**ZEAMMB73_Zm00001d031696 Peptidylprolyl isomerase in Zea mays**

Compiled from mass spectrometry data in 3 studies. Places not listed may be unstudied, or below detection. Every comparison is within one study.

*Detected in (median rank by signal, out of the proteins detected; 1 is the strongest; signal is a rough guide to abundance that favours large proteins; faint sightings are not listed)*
* leaf (Zea mays with Bipolaris maydis) — rank 37 of 680 (1 study)
* leaf — rank 260 of 1700 (1 study)

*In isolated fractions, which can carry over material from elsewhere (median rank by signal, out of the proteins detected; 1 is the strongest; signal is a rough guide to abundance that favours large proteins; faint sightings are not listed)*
* leaf, depleted of abundant proteins — rank 270 of 2100 (1 study)